Glycochenodeoxycholic acid

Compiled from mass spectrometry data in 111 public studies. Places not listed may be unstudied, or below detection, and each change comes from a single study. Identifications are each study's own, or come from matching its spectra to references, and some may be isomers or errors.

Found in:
* blood plasma (Homo sapiens); 28 studies
* blood serum (Homo sapiens); 22 studies
* feces (Homo sapiens); 14 studies
* urine (Homo sapiens); 5 studies
* feces (Mus musculus); 4 studies
* liver (Mus musculus); 4 studies
* liver (Rattus norvegicus); 4 studies
* blood (Homo sapiens); 3 studies
* blood plasma (Mus musculus); 3 studies
* feces (microbial community with Homo sapiens); 3 studies
* skeletal muscle (Bos taurus); 2 studies
* cerebrospinal fluid (Homo sapiens); 2 studies
* colon (Mus musculus); 2 studies
* blood plasma (Rattus norvegicus); 2 studies
* blood serum (Bos taurus); 1 study
* feces (Callithrix jacchus); 1 study
* duodenum (Homo sapiens with microbial community); 1 study
* jejunum (Homo sapiens with microbial community); 1 study
* pancreatic cyst fluid (Homo sapiens); 1 study
* breast milk (Homo sapiens); 1 study
* colon mucosa (Homo sapiens); 1 study
* blood serum (Homo sapiens with Plasmodium falciparum); 1 study
* liver (Homo sapiens); 1 study
* fibroblasts (Homo sapiens); 1 study
* small intestine lumen (Homo sapiens); 1 study
* stool (Homo sapiens); 1 study
* thyroid (Homo sapiens); 1 study
* red blood cells (Homo sapiens); 1 study
* liver (Macaca fascicularis); 1 study
* blood serum (Macaca fascicularis); 1 study
* hepatic portal vein serum (Macaca fascicularis); 1 study
* blood plasma (Macaca mulatta); 1 study
* lung (Macaca mulatta); 1 study
* trachea (Macaca mulatta); 1 study
* gut contents (Mus musculus); 1 study
* cecum (Mus musculus); 1 study
* stool (Mus musculus); 1 study
* cecal contents (Mus musculus); 1 study
* ileum (Mus musculus); 1 study
* small intestine contents (Mus musculus); 1 study
* cultured kidney cells (Mus musculus); 1 study
* blood serum (Mus musculus); 1 study
* small intestine (Mus musculus); 1 study
* proximal small intestine contents (Mus musculus); 1 study
* mid small intestine contents (Mus musculus); 1 study
* distal small intestine contents (Mus musculus); 1 study
* blood serum (Rattus norvegicus); 1 study
* lung (Rattus norvegicus); 1 study
* brown adipose tissue (Rattus norvegicus); 1 study
* white adipose tissue (Rattus norvegicus); 1 study
* kidney (Rattus norvegicus); 1 study
* heart (Rattus norvegicus); 1 study
* cultured cells (Trypanosoma brucei brucei); 1 study

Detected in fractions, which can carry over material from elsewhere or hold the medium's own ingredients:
* BeWo cells, culture medium (Homo sapiens); 1 study
* breast milk, skim fraction (Homo sapiens); 1 study
* culture medium (Mus musculus); 1 study
* HEC-1-A cells, culture medium (Streptococcus pyogenes with Homo sapiens); 1 study

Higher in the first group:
* 120 min after oral glucose load vs fasting, in PCOS — EDTA blood samples from adolescents — 2.1x (n=13)
* colorectal cancer vs healthy controls — serum of human adults — 2.4x (n=64)
* colorectal cancer vs bowel polyps — serum of human adults — 2.6x (n=64)
* early disseminated Lyme disease vs healthy controls — serum from people — 2.4x (n=176)
* Plasmodium falciparum malaria vs before infection — serum of children — 1.6x (n=99)
* RYGB surgery vs no surgery (diet-induced obesity) — blood serum of male Wistar rats — 10x (n=9)
* conventional microbiota vs germ-free — cecal contents of adult male Swiss Webster mice — 21x (n=3)
* exclusive enteral nutrition diet vs omnivore diet — stool of healthy adult volunteers — 8.3x (n=10)
* conventional microbiota vs germ-free — feces of adult male Swiss Webster mice — 41x (n=3)
* colorectal adenoma vs healthy controls — human feces — 2.4x (n=30)
* 2% cholestyramine diet vs control diet, day 21 — feces of female C57BL/6 mice — 2.3x (n=6)

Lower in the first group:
* 270 min into clamp vs baseline, in PCOS — EDTA blood samples from adolescents — 3.5x (n=18)
* low-dose glucagon infusion 4 h vs before infusion — blood plasma of healthy adults with overweight or obesity — 2.9x (n=11)
* immediately after moderate-intensity exercise vs before exercise — blood plasma of untrained adult men in the moderate-intensity exercise arm — 1.8x (n=9)
* 3 h after moderate-intensity exercise vs before exercise — blood plasma of untrained adult men in the moderate-intensity exercise arm — 4.2x (n=9)
* 3 h after sprint-interval exercise vs before exercise — blood plasma of untrained adult men in the sprint-interval exercise arm — 2.8x (n=10)
* antibiotic cocktail vs no antibiotics, in lean rats — blood serum of male Wistar rats — 2.3x (n=5)
* immediately after race walking vs before exercise — serum of male student race walkers — 1.9x (n=19)
* antibiotic cocktail vs no antibiotics, in lean rats — cecum of male Wistar rats — 5.1x (n=6)
* after vs before fecal microbiota transplant, recurrent C. difficile infection — human feces — 5x (n=12)
* centenarians vs elderly (85-89 years) — feces of healthy adult humans — 2.4x (n=108)
* week 2 vs week 1 after diagnosis — stool of people with primary Clostridioides difficile infection — 2.4x (n=46)
* week 4 vs week 1 after diagnosis — stool of people with primary Clostridioides difficile infection — 3.7x (n=36)
* age 2 months vs birth — feces of infants and young children — 16x (n=40)
* 21 days vs 7 days after birth — liver of C57BL/6 mice — 1.8x (n=5)
* 28 days vs 7 days after birth — liver of C57BL/6 mice — 2.9x (n=5)
* 56 days vs 7 days after birth — liver of C57BL/6 mice — 2.7x (n=5)